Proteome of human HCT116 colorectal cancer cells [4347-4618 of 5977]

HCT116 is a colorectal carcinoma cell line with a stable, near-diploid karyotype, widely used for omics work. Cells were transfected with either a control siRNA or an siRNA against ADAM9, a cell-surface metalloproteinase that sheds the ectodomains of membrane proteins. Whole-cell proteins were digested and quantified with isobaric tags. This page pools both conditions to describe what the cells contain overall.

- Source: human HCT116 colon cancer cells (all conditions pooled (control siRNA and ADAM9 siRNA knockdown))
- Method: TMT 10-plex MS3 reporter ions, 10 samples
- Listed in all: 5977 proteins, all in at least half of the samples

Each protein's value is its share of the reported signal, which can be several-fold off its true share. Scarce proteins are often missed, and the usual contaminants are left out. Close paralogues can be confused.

- TMLHE (Trimethyllysine dioxygenase, mitochondrial) — 5.5 ppm
- STAG1 (Cohesin subunit SA-1) — 5.5 ppm
- NUDT19 (Acyl-coenzyme A diphosphatase NUDT19) — 5.5 ppm
- TMED5 (Transmembrane emp24 domain-containing protein 5) — 5.5 ppm
- DYRK1A (Dual specificity tyrosine-phosphorylation-regulated kinase 1A) — 5.5 ppm
- TRIT1 (tRNA dimethylallyltransferase) — 5.5 ppm
- AURKB (Aurora kinase B) — 5.5 ppm
- RBM3 (RNA-binding protein 3) — 5.5 ppm
- MT-ND4 (NADH-ubiquinone oxidoreductase chain 4) — 5.5 ppm
- MTFMT (Methionyl-tRNA formyltransferase, mitochondrial) — 5.5 ppm
- GPR89B/GPR89A (Golgi pH regulator B) — 5.5 ppm
- RRAGA/RRAGB (Ras-related GTP-binding protein A) — 5.5 ppm
- HOXB9 (Homeobox protein Hox-B9) — 5.5 ppm
- CHCHD6 (MICOS complex subunit MIC25) — 5.5 ppm
- NCOA3 (Nuclear receptor coactivator 3) — 5.5 ppm
- LAGE3 (EKC/KEOPS complex subunit LAGE3) — 5.5 ppm
- AGO1 (Protein argonaute-1) — 5.4 ppm
- GFPT2 (Glutamine--fructose-6-phosphate aminotransferase [isomerizing] 2) — 5.4 ppm
- WIPI2 (WD repeat domain phosphoinositide-interacting protein 2) — 5.4 ppm
- GPRIN1 (G protein-regulated inducer of neurite outgrowth 1) — 5.4 ppm
- RNASEH2C (Ribonuclease H2 subunit C) — 5.4 ppm
- NUBP2 (Cytosolic Fe-S cluster assembly factor NUBP2) — 5.4 ppm
- CPNE2 (Copine-2) — 5.4 ppm
- SHPK (Sedoheptulokinase) — 5.4 ppm
- ESS2 (Splicing factor ESS-2 homolog) — 5.4 ppm
- KIF13B (Kinesin-like protein KIF13B) — 5.4 ppm
- TONSL (Tonsoku-like protein) — 5.4 ppm
- SURF4 (Surfeit locus protein 4) — 5.4 ppm
- MRTFB (Myocardin-related transcription factor B) — 5.4 ppm
- OTUD7B (OTU domain-containing protein 7B) — 5.3 ppm
- THEM4 (Acyl-coenzyme A thioesterase THEM4) — 5.3 ppm
- AACS (Acetoacetyl-CoA synthetase) — 5.3 ppm
- FKBP9 (Peptidyl-prolyl cis-trans isomerase FKBP9) — 5.3 ppm
- RAD17 (Cell cycle checkpoint protein RAD17) — 5.3 ppm
- MAPK10 (Mitogen-activated protein kinase 10) — 5.3 ppm
- POLG (DNA polymerase subunit gamma-1) — 5.3 ppm
- UBE2J2 (Ubiquitin-conjugating enzyme E2 J2) — 5.3 ppm
- ZC3H4 (Zinc finger CCCH domain-containing protein 4) — 5.3 ppm
- TACSTD2 (Tumor-associated calcium signal transducer 2) — 5.3 ppm
- RMC1 (Regulator of MON1-CCZ1 complex) — 5.3 ppm
- CPVL (Probable serine carboxypeptidase CPVL) — 5.3 ppm
- RFLNB (Refilin-B) — 5.3 ppm
- AMPD3 (AMP deaminase 3) — 5.3 ppm
- ATP2C1 (Calcium-transporting ATPase type 2C member 1) — 5.3 ppm
- NRF1 (Nuclear respiratory factor 1) — 5.2 ppm
- ANO6 (Anoctamin-6) — 5.2 ppm
- PUS7L (Pseudouridylate synthase PUS7L) — 5.2 ppm
- ZNF451 (E3 SUMO-protein ligase ZNF451) — 5.2 ppm
- NUF2 (Kinetochore protein Nuf2) — 5.2 ppm
- TMEM237 (Transmembrane protein 237) — 5.2 ppm
- ZFAND5 (AN1-type zinc finger protein 5) — 5.2 ppm
- BRCC3 (Lys-63-specific deubiquitinase BRCC36) — 5.2 ppm
- L1CAM (Neural cell adhesion molecule L1) — 5.2 ppm
- DFFB (DNA fragmentation factor subunit beta) — 5.2 ppm
- IMPACT (Protein IMPACT) — 5.2 ppm
- LAMC2 (Laminin subunit gamma-2) — 5.1 ppm
- CDKN1A (Cyclin-dependent kinase inhibitor 1) — 5.1 ppm
- DIP2A (Disco-interacting protein 2 homolog A) — 5.1 ppm
- UBP1 (Upstream-binding protein 1) — 5.1 ppm
- DCP1B (mRNA-decapping enzyme 1B) — 5.1 ppm
- SIPA1L1 (Signal-induced proliferation-associated 1-like protein 1) — 5.1 ppm
- AVEN (Cell death regulator Aven) — 5.1 ppm
- SUGCT (Succinyl-CoA:glutarate CoA-transferase) — 5.1 ppm
- GLT8D1 (Glycosyltransferase 8 domain-containing protein 1) — 5.1 ppm
- LHPP (Phospholysine phosphohistidine inorganic pyrophosphate phosphatase) — 5.1 ppm
- CLMN (Calmin) — 5.1 ppm
- ECE1 (Endothelin-converting enzyme 1) — 5.1 ppm
- PPIP5K1 (Inositol hexakisphosphate and diphosphoinositol-pentakisphosphate kinase 1) — 5.1 ppm
- TUT1 (Speckle targeted PIP5K1A-regulated poly(A) polymerase) — 5.1 ppm
- RALGAPB (Ral GTPase-activating protein subunit beta) — 5.1 ppm
- MRPS21 (Small ribosomal subunit protein bS21m) — 5.1 ppm
- CCND1 (G1/S-specific cyclin-D1) — 5.1 ppm
- MIOS (GATOR2 complex protein MIOS) — 5.1 ppm
- ENDOG (Endonuclease G, mitochondrial) — 5.1 ppm
- ZFYVE16 (Zinc finger FYVE domain-containing protein 16) — 5 ppm
- MPP1 (55 kDa erythrocyte membrane protein) — 5 ppm
- GRK2 (Beta-adrenergic receptor kinase 1) — 5 ppm
- TSEN54 (tRNA-splicing endonuclease subunit Sen54) — 5 ppm
- TMEM167A (Protein kish-A) — 5 ppm
- POLD3 (DNA polymerase delta subunit 3) — 5 ppm
- MOSPD2 (Motile sperm domain-containing protein 2) — 5 ppm
- UNG (Uracil-DNA glycosylase) — 5 ppm
- RGPD5/RGPD8 (RANBP2-like and GRIP domain-containing protein 5/6) — 5 ppm
- TIMM10B (Mitochondrial import inner membrane translocase subunit Tim10 B) — 5 ppm
- PEF1 (Peflin) — 5 ppm
- CYP4F11 (Cytochrome P450 4F11) — 5 ppm
- FAM20B (Glycosaminoglycan xylosylkinase) — 4.9 ppm
- ERLEC1 (Endoplasmic reticulum lectin 1) — 4.9 ppm
- RANBP6 (Ran-binding protein 6) — 4.9 ppm
- TRIM23 (E3 ubiquitin-protein ligase TRIM23) — 4.9 ppm
- UCK2 (Uridine-cytidine kinase 2) — 4.9 ppm
- CIB1 (Calcium and integrin-binding protein 1) — 4.9 ppm
- MRI1 (Methylthioribose-1-phosphate isomerase) — 4.9 ppm
- ZDHHC20 (Palmitoyltransferase ZDHHC20) — 4.9 ppm
- PITPNM1 (Membrane-associated phosphatidylinositol transfer protein 1) — 4.9 ppm
- UEVLD (Ubiquitin-conjugating enzyme E2 variant 3) — 4.9 ppm
- CHEK1 (Serine/threonine-protein kinase Chk1) — 4.9 ppm
- COMMD5 (COMM domain-containing protein 5) — 4.9 ppm
- IFRD2 (Interferon-related developmental regulator 2) — 4.9 ppm
- ZBTB10 (Zinc finger and BTB domain-containing protein 10) — 4.9 ppm
- CRACD (Capping protein-inhibiting regulator of actin dynamics) — 4.9 ppm
- PTPRK (Receptor-type tyrosine-protein phosphatase kappa) — 4.9 ppm
- PAPOLG (Poly(A) polymerase gamma) — 4.9 ppm
- MECR (Enoyl-[acyl-carrier-protein] reductase, mitochondrial) — 4.8 ppm
- SRCAP (Helicase SRCAP) — 4.8 ppm
- C2orf69 (Mitochondrial protein C2orf69) — 4.8 ppm
- DNAJC16 (DnaJ homolog subfamily C member 16) — 4.8 ppm
- EOGT (EGF domain-specific O-linked N-acetylglucosamine transferase) — 4.8 ppm
- TMEM259 (Membralin) — 4.8 ppm
- AMN1 (Protein AMN1 homolog) — 4.8 ppm
- TAF5 (Transcription initiation factor TFIID subunit 5) — 4.8 ppm
- LAMTOR3 (Ragulator complex protein LAMTOR3) — 4.8 ppm
- SEMA4C (Semaphorin-4C) — 4.8 ppm
- FBXW9 (F-box/WD repeat-containing protein 9) — 4.8 ppm
- ZGPAT (Zinc finger CCCH-type with G patch domain-containing protein) — 4.8 ppm
- MSTO1 (Protein misato homolog 1) — 4.8 ppm
- WDR47 (WD repeat-containing protein 47) — 4.8 ppm
- SRGAP2 (SLIT-ROBO Rho GTPase-activating protein 2) — 4.7 ppm
- TNFAIP8 (Tumor necrosis factor alpha-induced protein 8) — 4.7 ppm
- POLI (DNA polymerase iota) — 4.7 ppm
- BCL7A (B-cell CLL/lymphoma 7 protein family member A) — 4.7 ppm
- CABIN1 (Calcineurin-binding protein cabin-1) — 4.7 ppm
- MRPS10 (Small ribosomal subunit protein uS10m) — 4.7 ppm
- BTBD2 (BTB/POZ domain-containing protein 2) — 4.7 ppm
- TNFRSF6B (Tumor necrosis factor receptor superfamily member 6B) — 4.7 ppm
- PARD6B (Partitioning defective 6 homolog beta) — 4.7 ppm
- C6orf89 (Bombesin receptor-activated protein C6orf89) — 4.7 ppm
- BPHL (Serine hydrolase BPHL) — 4.7 ppm
- GATB (Glutamyl-tRNA(Gln) amidotransferase subunit B, mitochondrial) — 4.7 ppm
- CYB5R2 (NADH-cytochrome b5 reductase 2) — 4.7 ppm
- ERF (ETS domain-containing transcription factor ERF) — 4.7 ppm
- MMAA (Methylmalonic aciduria type A protein, mitochondrial) — 4.7 ppm
- NCKIPSD (NCK-interacting protein with SH3 domain) — 4.7 ppm
- CYP24A1 (1,25-dihydroxyvitamin D(3) 24-hydroxylase, mitochondrial) — 4.7 ppm
- GIGYF1 (GRB10-interacting GYF protein 1) — 4.7 ppm
- ADAM15 (Disintegrin and metalloproteinase domain-containing protein 15) — 4.7 ppm
- MFN1 (Mitofusin-1) — 4.7 ppm
- ROR2/ROR1 (Tyrosine-protein kinase transmembrane receptor ROR2) — 4.7 ppm
- CCDC43 (Coiled-coil domain-containing protein 43) — 4.7 ppm
- POLE4 (DNA polymerase epsilon subunit 4) — 4.7 ppm
- FRMD8/FRMD8P1 (FERM domain-containing protein 8) — 4.7 ppm
- MAPRE2 (Microtubule-associated protein RP/EB family member 2) — 4.7 ppm
- C2orf49 (Ashwin) — 4.6 ppm
- NGRN (Neugrin) — 4.6 ppm
- PTPRE (Receptor-type tyrosine-protein phosphatase epsilon) — 4.6 ppm
- FSD1 (Fibronectin type III and SPRY domain-containing protein 1) — 4.6 ppm
- SLC25A15 (Mitochondrial ornithine transporter 1) — 4.6 ppm
- TNFRSF10B (Tumor necrosis factor receptor superfamily member 10B) — 4.6 ppm
- CCNE1 (G1/S-specific cyclin-E1) — 4.6 ppm
- PYROXD1 (Pyridine nucleotide-disulfide oxidoreductase domain-containing protein 1) — 4.6 ppm
- TMX4 (Thioredoxin-related transmembrane protein 4) — 4.6 ppm
- CRYBG1 (Beta/gamma crystallin domain-containing protein 1) — 4.6 ppm
- MTMR12 (Myotubularin-related protein 12) — 4.6 ppm
- LIN9 (Protein lin-9 homolog) — 4.6 ppm
- POLR1D (DNA-directed RNA polymerases I and III subunit RPAC2) — 4.6 ppm
- NADK2 (NAD kinase 2, mitochondrial) — 4.6 ppm
- RAB6B (Ras-related protein Rab-6B) — 4.6 ppm
- SIRPA (Tyrosine-protein phosphatase non-receptor type substrate 1) — 4.5 ppm
- TYW1/TYW1B (S-adenosyl-L-methionine-dependent tRNA 4-demethylwyosine synthase TYW1) — 4.5 ppm
- RASA2 (Ras GTPase-activating protein 2) — 4.5 ppm
- FDFT1 (Squalene synthase) — 4.5 ppm
- CBL (E3 ubiquitin-protein ligase CBL) — 4.5 ppm
- DHX35 (Probable ATP-dependent RNA helicase DHX35) — 4.5 ppm
- SLC12A7 (Solute carrier family 12 member 7) — 4.5 ppm
- UNC119 (Protein unc-119 homolog A) — 4.5 ppm
- TTC9C (Tetratricopeptide repeat protein 9C) — 4.5 ppm
- ZNF609 (Zinc finger protein 609) — 4.5 ppm
- CYTH2/CYTH3/CYTH1 (Cytohesin-2) — 4.5 ppm
- ARAP1 (Arf-GAP with Rho-GAP domain, ANK repeat and PH domain-containing protein 1) — 4.5 ppm
- PRUNE1 (Exopolyphosphatase PRUNE1) — 4.5 ppm
- MICALL1 (MICAL-like protein 1) — 4.5 ppm
- PEX1 (Peroxisomal ATPase PEX1) — 4.5 ppm
- MGA (MAX gene-associated protein) — 4.5 ppm
- MOCS2 (Molybdopterin synthase catalytic subunit) — 4.5 ppm
- FTSJ1 (tRNA (cytidine(32)/guanosine(34)-2'-O)-methyltransferase) — 4.5 ppm
- TMEM209 (Transmembrane protein 209) — 4.5 ppm
- ZBTB8OS (Protein archease) — 4.5 ppm
- HSP90AA4P (Putative heat shock protein HSP 90-alpha A4) — 4.5 ppm
- CYBC1 (Cytochrome b-245 chaperone 1) — 4.5 ppm
- PHF2 (Lysine-specific demethylase PHF2) — 4.5 ppm
- RUSF1 (RUS family member 1) — 4.5 ppm
- RWDD4 (RWD domain-containing protein 4) — 4.5 ppm
- AFF4 (AF4/FMR2 family member 4) — 4.5 ppm
- BLOC1S2 (Biogenesis of lysosome-related organelles complex 1 subunit 2) — 4.5 ppm
- SENP3 (Sentrin-specific protease 3) — 4.5 ppm
- PLEK2 (Pleckstrin-2) — 4.4 ppm
- ZNF593 (Zinc finger protein 593) — 4.4 ppm
- EDRF1 (Erythroid differentiation-related factor 1) — 4.4 ppm
- FAM8A1 (Protein FAM8A1) — 4.4 ppm
- DTNBP1 (Dysbindin) — 4.4 ppm
- ACAD10 (Acyl-CoA dehydrogenase family member 10) — 4.4 ppm
- IGSF3 (Immunoglobulin superfamily member 3) — 4.4 ppm
- HOOK2 (Protein Hook homolog 2) — 4.4 ppm
- DUSP11 (RNA/RNP complex-1-interacting phosphatase) — 4.4 ppm
- RARS2 (Probable arginine--tRNA ligase, mitochondrial) — 4.4 ppm
- RCC1L (RCC1-like G exchanging factor-like protein) — 4.4 ppm
- HAUS1 (HAUS augmin-like complex subunit 1) — 4.4 ppm
- MED28 (Mediator of RNA polymerase II transcription subunit 28) — 4.4 ppm
- PRPF40B (Pre-mRNA-processing factor 40 homolog B) — 4.4 ppm
- BRD9 (Bromodomain-containing protein 9) — 4.4 ppm
- CEBPB (CCAAT/enhancer-binding protein beta) — 4.4 ppm
- LAMB2 (Laminin subunit beta-2) — 4.4 ppm
- CLASRP (CLK4-associating serine/arginine rich protein) — 4.4 ppm
- C19orf25 (UPF0449 protein C19orf25) — 4.3 ppm
- SERINC1 (Serine incorporator 1) — 4.3 ppm
- B4E2V3 (non-specific serine/threonine protein kinase) — 4.3 ppm
- MDM4 (Protein Mdm4) — 4.3 ppm
- ANLN (Anillin) — 4.3 ppm
- ZNHIT6 (Box C/D snoRNA protein 1) — 4.3 ppm
- POMK (Protein O-mannose kinase) — 4.3 ppm
- SYT7 (Synaptotagmin-7) — 4.3 ppm
- PUS3 (tRNA pseudouridine(38/39) synthase) — 4.3 ppm
- WDR73 (Integrator complex assembly factor WDR73) — 4.3 ppm
- TIAM1 (Rho guanine nucleotide exchange factor TIAM1) — 4.3 ppm
- LNPK (Endoplasmic reticulum junction formation protein lunapark) — 4.3 ppm
- PER1 (Period circadian protein homolog 1) — 4.3 ppm
- RABEPK (Rab9 effector protein with kelch motifs) — 4.3 ppm
- TYW5 (tRNA wybutosine-synthesizing protein 5) — 4.3 ppm
- MMP15 (Matrix metalloproteinase-15) — 4.3 ppm
- TMEM11 (Transmembrane protein 11, mitochondrial) — 4.3 ppm
- ADNP2 (Activity-dependent neuroprotector homeobox protein 2) — 4.3 ppm
- XXYLT1 (Xyloside xylosyltransferase 1) — 4.3 ppm
- BPGM (Bisphosphoglycerate mutase) — 4.3 ppm
- UBTD2/UBTD1 (Ubiquitin domain-containing protein 2) — 4.3 ppm
- LRRC41 (Leucine-rich repeat-containing protein 41) — 4.3 ppm
- ZNF428 (Zinc finger protein 428) — 4.3 ppm
- RSBN1L (Lysine-specific demethylase RSBN1L) — 4.3 ppm
- MEAK7 (MTOR-associated protein MEAK7) — 4.3 ppm
- PPP1R3D (Protein phosphatase 1 regulatory subunit 3D) — 4.2 ppm
- C19orf47 (Uncharacterized protein C19orf47) — 4.2 ppm
- ATPAF2 (ATP synthase mitochondrial F1 complex assembly factor 2) — 4.2 ppm
- USP13 (Ubiquitin carboxyl-terminal hydrolase 13) — 4.2 ppm
- SPAST (Spastin) — 4.2 ppm
- CDK5RAP1 (Mitochondrial tRNA methylthiotransferase CDK5RAP1) — 4.2 ppm
- IFT74 (Intraflagellar transport protein 74 homolog) — 4.2 ppm
- NEK3 (Serine/threonine-protein kinase Nek3) — 4.2 ppm
- ENOSF1 (Mitochondrial enolase superfamily member 1) — 4.2 ppm
- OSBPL11 (Oxysterol-binding protein-related protein 11) — 4.2 ppm
- NCDN (Neurochondrin) — 4.2 ppm
- GON7 (EKC/KEOPS complex subunit GON7) — 4.2 ppm
- WDR41 (WD repeat-containing protein 41) — 4.2 ppm
- FPGS (Folylpolyglutamate synthase, mitochondrial) — 4.2 ppm
- GTPBP6 (Putative GTP-binding protein 6) — 4.2 ppm
- THAP4 (Peroxynitrite isomerase THAP4) — 4.2 ppm
- NKIRAS1 (NF-kappa-B inhibitor-interacting Ras-like protein 1) — 4.1 ppm
- MCF2L (Guanine nucleotide exchange factor DBS) — 4.1 ppm
- STK33 (Serine/threonine-protein kinase 33) — 4.1 ppm
- ACOT8 (Acyl-coenzyme A thioesterase 8) — 4.1 ppm
- CNTNAP3/CNTNAP3B (Contactin-associated protein-like 3) — 4.1 ppm
- POLR2I (DNA-directed RNA polymerase II subunit RPB9) — 4.1 ppm
- OXNAD1 (Oxidoreductase NAD-binding domain-containing protein 1) — 4.1 ppm
- CNOT2 (CCR4-NOT transcription complex subunit 2) — 4.1 ppm
- DENND4C (DENN domain-containing protein 4C) — 4.1 ppm
- KIAA1143 (Uncharacterized protein KIAA1143) — 4.1 ppm
- ARFGEF1 (Brefeldin A-inhibited guanine nucleotide-exchange protein 1) — 4.1 ppm
- WDR91 (WD repeat-containing protein 91) — 4.1 ppm
- MZT2A/MZT2B (Mitotic-spindle organizing protein 2A) — 4.1 ppm
- PRKAB2 (5'-AMP-activated protein kinase subunit beta-2) — 4.1 ppm
- CNOT4 (CCR4-NOT transcription complex subunit 4) — 4.1 ppm
- ELP4 (Elongator complex protein 4) — 4.1 ppm
- LPCAT4 (Lysophospholipid acyltransferase LPCAT4) — 4.1 ppm
- COG8 (Conserved oligomeric Golgi complex subunit 8) — 4.1 ppm
- AMBRA1 (Activating molecule in BECN1-regulated autophagy protein 1) — 4.1 ppm
- TRIM21 (E3 ubiquitin-protein ligase TRIM21) — 4.1 ppm
- PPP2R5C (Serine/threonine-protein phosphatase 2A 56 kDa regulatory subunit gamma isoform) — 4.1 ppm
- SEPSECS (O-phosphoseryl-tRNA(Sec) selenium transferase) — 4.1 ppm
- GDPGP1 (GDP-D-glucose phosphorylase 1) — 4.1 ppm
- PLXNA1 (Plexin-A1) — 4.1 ppm
- VPS33A (Vacuolar protein sorting-associated protein 33A) — 4.1 ppm
- DMXL2 (DmX-like protein 2) — 4.1 ppm
- SETDB1 (Histone-lysine N-methyltransferase SETDB1) — 4.1 ppm
- C2CD2 (C2 domain-containing protein 2) — 4.1 ppm